GPC4 – Uncharacterized protein in Gallus gallus

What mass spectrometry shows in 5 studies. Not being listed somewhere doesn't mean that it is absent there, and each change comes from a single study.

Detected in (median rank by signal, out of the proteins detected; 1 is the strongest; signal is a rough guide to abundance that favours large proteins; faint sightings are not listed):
chondrogenic micromass culture; no. 800 of 5900 (1 study)
midbrain; no. 1600 of 5800 (1 study)
bursa of Fabricius (Gallus gallus with Reticuloendotheliosis virus); no. 1800 of 5600 (1 study)
brain; no. 3100 of 6300 (1 study)

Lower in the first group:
day 15 vs day 1 of chondrogenic culture, in chondrogenic micromass cultures from chicken embryonic limb bud chondroprogenitor cells: 7.2-fold (n=3)
day 6 vs day 1 of chondrogenic culture, in chondrogenic micromass cultures from chicken embryonic limb bud chondroprogenitor cells: 6-fold (n=3)

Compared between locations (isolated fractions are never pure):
migrasomes (collagen) vs cell body, in Gallus gallus embryo cells: 3.7-fold higher (n=3)
migrasomes (trypsin) vs cell body, in Gallus gallus embryo cells: 3.2-fold higher (n=2)